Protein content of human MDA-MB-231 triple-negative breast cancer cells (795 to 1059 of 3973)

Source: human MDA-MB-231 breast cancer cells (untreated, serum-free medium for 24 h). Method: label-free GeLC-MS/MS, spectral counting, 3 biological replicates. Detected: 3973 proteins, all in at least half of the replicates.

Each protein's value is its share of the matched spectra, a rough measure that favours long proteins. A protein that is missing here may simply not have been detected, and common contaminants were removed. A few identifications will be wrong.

795. Glutathione synthetase (GSS) | 0.028%
796. Mitochondrial import receptor subunit TOM70 (TOMM70) | 0.028%
797. Cytoplasmic FMR1-interacting protein 1 (CYFIP1/CYFIP2) | 0.028%
798. 26S proteasome non-ATPase regulatory subunit 4 (PSMD4/PIPSL) | 0.028%
799. Supervillin (SVIL) | 0.028%
800. Protein S100-A6 (S100A6) | 0.028%
801. Exocyst complex component 4 (EXOC4) | 0.028%
802. Rab3 GTPase-activating protein non-catalytic subunit (RAB3GAP2) | 0.028%
803. Protein NDRG1 (NDRG1) | 0.028%
804. Opioid growth factor receptor (OGFR) | 0.028%
805. Plastin-2 (LCP1) | 0.028%
806. TP53-binding protein 1 (TP53BP1) | 0.028%
807. Enhancer of mRNA-decapping protein 4 (EDC4) | 0.028%
808. EH domain-containing protein 4 (EHD4) | 0.028%
809. Citrate synthase, mitochondrial (CS) | 0.028%
810. RUN and FYVE domain-containing protein 1 (RUFY1) | 0.028%
811. NADPH--cytochrome P450 reductase (POR) | 0.028%
812. Alcohol dehydrogenase class-3 (ADH5) | 0.028%
813. RNA cytidine acetyltransferase (NAT10) | 0.028%
814. Cleavage and polyadenylation specificity factor subunit 5 (NUDT21) | 0.028%
815. ATP-dependent 6-phosphofructokinase, muscle type (PFKM) | 0.028%
816. Twinfilin-2 (TWF2/TLR9) | 0.028%
817. Copine-3 (CPNE3) | 0.028%
818. Phospholipase A-2-activating protein (PLAA) | 0.028%
819. Serpin B6 (SERPINB6) | 0.028%
820. Switch-associated protein 70 (SWAP70) | 0.028%
821. Glyoxalase domain-containing protein 4 (GLOD4) | 0.028%
822. Large ribosomal subunit protein eL38 (RPL38) | 0.027%
823. STE20-like serine/threonine-protein kinase (SLK) | 0.027%
824. Pyruvate dehydrogenase E1 component subunit beta, mitochondrial (PDHB) | 0.027%
825. Ribosomal L1 domain-containing protein 1 (RSL1D1) | 0.027%
826. CYFIP-related Rac1 interactor B (CYRIB) | 0.027%
827. Alpha-soluble NSF attachment protein (NAPA) | 0.027%
828. Small ribosomal subunit protein uS10 (RPS20) | 0.027%
829. 2',5'-phosphodiesterase 12 (PDE12) | 0.027%
830. KH domain-containing, RNA-binding, signal transduction-associated protein 1 (KHDRBS1/KHDRBS2) | 0.027%
831. Host cell factor 1 (HCFC1) | 0.027%
832. Protein-L-isoaspartate(D-aspartate) O-methyltransferase (PCMT1) | 0.027%
833. Testin (TES) | 0.027%
834. Na(+)/H(+) exchange regulatory cofactor NHE-RF1 (NHERF1) | 0.027%
835. Protein Niban 1 (NIBAN1) | 0.027%
836. N-alpha-acetyltransferase 15, NatA auxiliary subunit (NAA15) | 0.027%
837. YLP motif-containing protein 1 (YLPM1) | 0.027%
838. Mannosyl-oligosaccharide glucosidase (MOGS) | 0.027%
839. Regulator of chromosome condensation (RCC1) | 0.027%
840. Transmembrane protein 43 (TMEM43) | 0.027%
841. Superoxide dismutase [Cu-Zn] (SOD1) | 0.027%
842. Thrombospondin-1 (THBS1) | 0.027%
843. THO complex subunit 2 (THOC2) | 0.027%
844. Electron transfer flavoprotein subunit beta (ETFB) | 0.027%
845. Very long-chain specific acyl-CoA dehydrogenase, mitochondrial (ACADVL) | 0.027%
846. Pituitary tumor-transforming gene 1 protein-interacting protein (PTTG1IP) | 0.027%
847. Large ribosomal subunit protein eL19 (RPL19) | 0.027%
848. DNA replication licensing factor MCM6 (MCM6) | 0.027%
849. Small nuclear ribonucleoprotein Sm D2 (SNRPD2) | 0.027%
850. Aminoacyl tRNA synthase complex-interacting multifunctional protein 1 (AIMP1) | 0.027%
851. Prosaposin (PSAP) | 0.027%
852. Large ribosomal subunit protein eL18 (RPL18) | 0.027%
853. ATPase family AAA domain-containing protein 3A (ATAD3A) | 0.027%
854. CCR4-NOT transcription complex subunit 1 (CNOT1) | 0.027%
855. Isopentenyl-diphosphate Delta-isomerase 1 (IDI1) | 0.027%
856. Probable ATP-dependent RNA helicase DDX6 (DDX6) | 0.027%
857. Nesprin-2 (SYNE2) | 0.026%
858. Caveolin-1 (CAV1/CAV3) | 0.026%
859. Ras-related protein Rab-10 (RAB10) | 0.026%
860. Signal recognition particle 14 kDa protein (SRP14) | 0.026%
861. NADH-cytochrome b5 reductase 3 (CYB5R3) | 0.026%
862. Mitochondrial proton/calcium exchanger protein (LETM1) | 0.026%
863. Acyl-CoA-binding protein (DBI) | 0.026%
864. Elongator complex protein 1 (ELP1) | 0.026%
865. Translin (TSN) | 0.026%
866. Proteasome subunit alpha type-2 (PSMA2) | 0.026%
867. Dolichyl-diphosphooligosaccharide--protein glycosyltransferase subunit STT3B (STT3B) | 0.026%
868. Sorting nexin-3 (SNX3) | 0.026%
869. Protein PRRC2A (PRRC2A) | 0.026%
870. Protein unc-45 homolog A (UNC45A) | 0.026%
871. Complement decay-accelerating factor (CD55) | 0.026%
872. Nucleosome assembly protein 1-like 4 (NAP1L4) | 0.026%
873. Beta-hexosaminidase subunit beta (HEXB) | 0.026%
874. Inhibitor of nuclear factor kappa-B kinase-interacting protein (IKBIP) | 0.026%
875. UDP-N-acetylglucosamine--peptide N-acetylglucosaminyltransferase 110 kDa subunit (OGT) | 0.026%
876. Ubiquitin-like protein ISG15 (ISG15) | 0.026%
877. Hsp90 co-chaperone Cdc37 (CDC37) | 0.026%
878. Sorting nexin-1 (SNX1) | 0.026%
879. RNA-binding protein EWS (EWSR1) | 0.026%
880. Eukaryotic peptide chain release factor subunit 1 (ETF1) | 0.026%
881. DnaJ homolog subfamily A member 1 (DNAJA1) | 0.026%
882. Secretory carrier-associated membrane protein 3 (SCAMP3) | 0.026%
883. Epoxide hydrolase 1 (EPHX1) | 0.026%
884. Clustered mitochondria protein homolog (CLUH) | 0.026%
885. Catenin beta-1 (CTNNB1) | 0.026%
886. ATP-dependent 6-phosphofructokinase, liver type (PFKL) | 0.026%
887. Reticulocalbin-1 (RCN1) | 0.026%
888. Ras-related protein Rap-1b (RAP1B/RAP1BL) | 0.026%
889. Proteasome activator complex subunit 2 (PSME2) | 0.026%
890. Coatomer subunit epsilon (COPE) | 0.025%
891. Intercellular adhesion molecule 1 (ICAM1) | 0.025%
892. Laminin subunit beta-2 (LAMB2/LAMB4) | 0.025%
893. Mitochondrial adenyl nucleotide antiporter SLC25A24 (SLC25A24) | 0.025%
894. Calponin-3 (CNN3) | 0.025%
895. Splicing factor 1 (SF1) | 0.025%
896. Thioredoxin-related transmembrane protein 1 (TMX1) | 0.025%
897. Stomatin-like protein 2, mitochondrial (STOML2) | 0.025%
898. Apoptosis-inducing factor 1, mitochondrial (AIFM1) | 0.025%
899. COP9 signalosome complex subunit 1 (GPS1) | 0.025%
900. CD9 antigen (CD9) | 0.025%
901. Ribose-phosphate pyrophosphokinase 2 (PRPS2) | 0.025%
902. Palladin (PALLD) | 0.025%
903. Dynein axonemal assembly factor 5 (DNAAF5) | 0.025%
904. Procollagen galactosyltransferase 1 (COLGALT1) | 0.025%
905. Acyl-CoA 6-desaturase (FADS2) | 0.025%
906. AP-1 complex subunit gamma-1 (AP1G1) | 0.025%
907. NHL repeat-containing protein 2 (NHLRC2) | 0.025%
908. Integrin alpha-V (ITGAV) | 0.025%
909. Golgin subfamily A member 4 (GOLGA4) | 0.025%
910. Sperm protein associated with the nucleus on the X chromosome B1 (SPANXB1/SPANXA1) | 0.025%
911. U2 snRNP-associated SURP motif-containing protein (U2SURP) | 0.025%
912. AP-1 complex subunit mu-1 (AP1M1) | 0.025%
913. Elongin-B (ELOB) | 0.025%
914. Ubiquitin carboxyl-terminal hydrolase 14 (USP14) | 0.025%
915. Bifunctional UDP-N-acetylglucosamine 2-epimerase/N-acetylmannosamine kinase (GNE) | 0.025%
916. RNA-binding motif protein, X chromosome (RBMX/RBMXL2/RBMXL3) | 0.025%
917. Brain acid soluble protein 1 (BASP1) | 0.025%
918. U1 small nuclear ribonucleoprotein A (SNRPA) | 0.025%
919. Nuclear pore membrane glycoprotein 210 (NUP210) | 0.025%
920. Eukaryotic translation initiation factor 3 subunit F (EIF3F) | 0.025%
921. Band 4.1-like protein 2 (EPB41L2/EPB41L3) | 0.025%
922. Large ribosomal subunit protein eL21 (RPL21) | 0.025%
923. 26S proteasome non-ATPase regulatory subunit 7 (PSMD7) | 0.025%
924. Splicing factor U2AF 65 kDa subunit (U2AF2) | 0.025%
925. Tubulin--tyrosine ligase-like protein 12 (TTLL12) | 0.025%
926. 1-phosphatidylinositol 4,5-bisphosphate phosphodiesterase beta-3 (PLCB3) | 0.025%
927. ATP synthase peripheral stalk subunit OSCP, mitochondrial (ATP5PO) | 0.024%
928. CUB domain-containing protein 1 (CDCP1) | 0.024%
929. Plexin-B2 (PLXNB2) | 0.024%
930. Very-long-chain enoyl-CoA reductase (TECR) | 0.024%
931. NSFL1 cofactor p47 (NSFL1C) | 0.024%
932. High mobility group protein B3 (HMGB3) | 0.024%
933. Protein ERGIC-53 (LMAN1) | 0.024%
934. Serine/threonine-protein phosphatase PGAM5, mitochondrial (PGAM5) | 0.024%
935. Ubiquitin carboxyl-terminal hydrolase 19 (USP19) | 0.024%
936. Prothymosin alpha (PTMA) | 0.024%
937. ATP synthase peripheral stalk subunit d, mitochondrial (ATP5PD) | 0.024%
938. Twinfilin-1 (TWF1) | 0.024%
939. Ataxin-10 (ATXN10) | 0.024%
940. SRSF protein kinase 1 (SRPK1/SRPK3) | 0.024%
941. Translation initiation factor eIF2B subunit alpha (EIF2B1) | 0.024%
942. NADH-ubiquinone oxidoreductase 75 kDa subunit, mitochondrial (NDUFS1) | 0.024%
943. Protein kinase C and casein kinase substrate in neurons protein 2 (PACSIN2) | 0.024%
944. F-actin-capping protein subunit alpha-2 (CAPZA2) | 0.024%
945. Protein TFG (TFG) | 0.024%
946. U4/U6.U5 tri-snRNP-associated protein 1 (SART1) | 0.024%
947. Presequence protease, mitochondrial (PITRM1) | 0.024%
948. Spermidine synthase (SRM) | 0.024%
949. Adenylate kinase 2, mitochondrial (AK2) | 0.024%
950. Membrane-associated progesterone receptor component 1 (PGRMC1) | 0.024%
951. CLIP-associating protein 2 (CLASP2) | 0.024%
952. Podocalyxin (PODXL) | 0.024%
953. Small ribosomal subunit protein eS27 (RPS27) | 0.024%
954. Transcription elongation regulator 1 (TCERG1/TCERG1L) | 0.024%
955. Nuclear pore complex protein Nup160 (NUP160) | 0.024%
956. Leucine zipper protein 1 (LUZP1) | 0.024%
957. Pre-mRNA-processing factor 6 (PRPF6) | 0.024%
958. Transcription elongation factor SPT6 (SUPT6H) | 0.024%
959. Ankycorbin (RAI14) | 0.024%
960. Huntingtin-interacting protein 1-related protein (HIP1R) | 0.024%
961. Nuclear autoantigenic sperm protein (NASP) | 0.024%
962. Fermitin family homolog 2 (FERMT2) | 0.024%
963. Macrophage migration inhibitory factor (MIF) | 0.024%
964. Focal adhesion kinase 1 (PTK2/PTK2B) | 0.024%
965. Serine/threonine-protein phosphatase 2A 56 kDa regulatory subunit delta isoform (PPP2R5D) | 0.024%
966. Nck-associated protein 1 (NCKAP1) | 0.023%
967. RRP12-like protein (RRP12) | 0.023%
968. ATPase GET3 (GET3) | 0.023%
969. Gem-associated protein 5 (GEMIN5) | 0.023%
970. Cysteine and glycine-rich protein 1 (CSRP1) | 0.023%
971. Phosphoacetylglucosamine mutase (PGM3) | 0.023%
972. Ras-related protein Rab-32 (RAB32) | 0.023%
973. eIF5-mimic protein 2 (BZW1) | 0.023%
974. N-acetylneuraminate-9-phosphate synthase (NANS) | 0.023%
975. Chromobox protein homolog 3 (CBX3) | 0.023%
976. Cystatin-B (CSTB) | 0.023%
977. Proteasome activator complex subunit 3 (PSME3) | 0.023%
978. Exosome complex exonuclease RRP44 (DIS3) | 0.023%
979. Ras GTPase-activating-like protein IQGAP3 (IQGAP3) | 0.023%
980. Protein RRP5 homolog (PDCD11) | 0.023%
981. Nuclear protein localization protein 4 homolog (NPLOC4) | 0.023%
982. Endoplasmic reticulum aminopeptidase 1 (ERAP1) | 0.023%
983. Protein SEC13 homolog (SEC13) | 0.023%
984. S-adenosylhomocysteine hydrolase-like protein 1 (AHCYL1/AHCYL2) | 0.023%
985. ER membrane protein complex subunit 1 (EMC1) | 0.023%
986. Small ribosomal subunit protein eS25 (RPS25) | 0.023%
987. Peptidyl-prolyl cis-trans isomerase FKBP3 (FKBP3) | 0.023%
988. Uveal autoantigen with coiled-coil domains and ankyrin repeats (UACA) | 0.023%
989. DnaJ homolog subfamily C member 7 (DNAJC7) | 0.023%
990. Carbonyl reductase [NADPH] 3 (CBR3) | 0.023%
991. Exportin-7 (XPO7/RANBP17) | 0.023%
992. Omega-amidase NIT2 (NIT2) | 0.023%
993. Aldo-keto reductase family 1 member A1 (AKR1A1) | 0.023%
994. NADP-dependent malic enzyme (ME1) | 0.023%
995. N-terminal kinase-like protein (SCYL1) | 0.023%
996. Activated RNA polymerase II transcriptional coactivator p15 (SUB1) | 0.023%
997. Mitochondrial antiviral-signaling protein (MAVS) | 0.023%
998. Small ribosomal subunit protein eS17 (RPS17) | 0.023%
999. DNA replication licensing factor MCM5 (MCM5) | 0.023%
1000. Estradiol 17-beta-dehydrogenase 11 (HSD17B11) | 0.023%
1001. Serine/threonine-protein kinase N2 (PKN2) | 0.023%
1002. Large ribosomal subunit protein uL6 (RPL9) | 0.023%
1003. Bifunctional 3'-phosphoadenosine 5'-phosphosulfate synthase 1 (PAPSS1) | 0.023%
1004. Apoptosis inhibitor 5 (API5) | 0.023%
1005. Neutral cholesterol ester hydrolase 1 (NCEH1) | 0.023%
1006. Phosphatidylinositol-binding clathrin assembly protein (PICALM/SNAP91) | 0.022%
1007. Ras-related protein Rab-21 (RAB21) | 0.022%
1008. Inorganic pyrophosphatase 2, mitochondrial (PPA2) | 0.022%
1009. EGF-like repeat and discoidin I-like domain-containing protein 3 (EDIL3) | 0.022%
1010. Casein kinase II subunit alpha (CSNK2A1/CSNK2A3) | 0.022%
1011. Histone H2B type 1-L (H2BC13/H2BC14/H2BC15/…) | 0.022%
1012. Carnitine O-palmitoyltransferase 1, liver isoform (CPT1A) | 0.022%
1013. Proteasome subunit beta type-2 (PSMB2) | 0.022%
1014. Quinone oxidoreductase (CRYZ) | 0.022%
1015. BAG family molecular chaperone regulator 3 (BAG3) | 0.022%
1016. Rho-related GTP-binding protein RhoG (RHOG) | 0.022%
1017. Protein S100-A11 (S100A11) | 0.022%
1018. Myotrophin (MTPN) | 0.022%
1019. U4/U6 small nuclear ribonucleoprotein Prp3 (PRPF3) | 0.022%
1020. HEAT repeat-containing protein 1 (HEATR1) | 0.022%
1021. Condensin complex subunit 2 (NCAPH) | 0.022%
1022. Torsin-1A-interacting protein 1 (TOR1AIP1) | 0.022%
1023. Mitochondrial inner membrane m-AAA protease component AFG3L2 (AFG3L2) | 0.022%
1024. ADP-ribosylation factor 4 (ARF4) | 0.022%
1025. Golgi-specific brefeldin A-resistance guanine nucleotide exchange factor 1 (GBF1) | 0.022%
1026. S-adenosylmethionine synthase isoform type-2 (MAT2A/MAT1A) | 0.022%
1027. Fascin (FSCN1) | 0.022%
1028. Adenylate kinase 4, mitochondrial (AK4) | 0.022%
1029. Tubulin alpha-1A chain (TUBA1A/TUBA3D/TUBA3C/…) | 0.022%
1030. 3'(2'),5'-bisphosphate nucleotidase 1 (BPNT1) | 0.022%
1031. Probable E3 ubiquitin-protein ligase HERC4 (HERC4) | 0.022%
1032. Centrosomal protein of 170 kDa (CEP170/CEP170P1) | 0.022%
1033. NPC intracellular cholesterol transporter 1 (NPC1) | 0.022%
1034. Importin-4 (IPO4) | 0.022%
1035. Leucyl-cystinyl aminopeptidase (LNPEP) | 0.022%
1036. Tubulin beta-8 chain (TUBB8) | 0.022%
1037. H/ACA ribonucleoprotein complex subunit DKC1 (DKC1) | 0.022%
1038. Erbin (ERBIN/LRRC7) | 0.022%
1039. AP-1 complex subunit beta-1 (AP1B1) | 0.022%
1040. Proteasome subunit beta type-4 (PSMB4) | 0.022%
1041. Actin-related protein 2/3 complex subunit 4 (ARPC4) | 0.022%
1042. Medium-chain specific acyl-CoA dehydrogenase, mitochondrial (ACADM) | 0.022%
1043. AP-3 complex subunit delta-1 (AP3D1) | 0.022%
1044. Cytochrome c (CYCS) | 0.022%
1045. Scaffold attachment factor B1 (SAFB) | 0.022%
1046. Vesicle-trafficking protein SEC22b (SEC22B) | 0.022%
1047. Large ribosomal subunit protein uL24 (RPL26) | 0.021%
1048. Adipocyte plasma membrane-associated protein (APMAP) | 0.021%
1049. Unconventional myosin-Ie (MYO1E/MYO1F) | 0.021%
1050. Pre-rRNA-processing protein TSR1 homolog (TSR1) | 0.021%
1051. Adenosine 5'-monophosphoramidase HINT1 (HINT1) | 0.021%
1052. DnaJ homolog subfamily B member 1 (DNAJB1) | 0.021%
1053. Ubiquitin carboxyl-terminal hydrolase 10 (USP10) | 0.021%
1054. Flavin reductase (NADPH) (BLVRB) | 0.021%
1055. Uroporphyrinogen decarboxylase (UROD) | 0.021%
1056. Raftlin (RFTN1) | 0.021%
1057. Protein ELYS (AHCTF1) | 0.021%
1058. Sorbitol dehydrogenase (SORD) | 0.021%
1059. Tubulin-folding cofactor B (TBCB) | 0.021%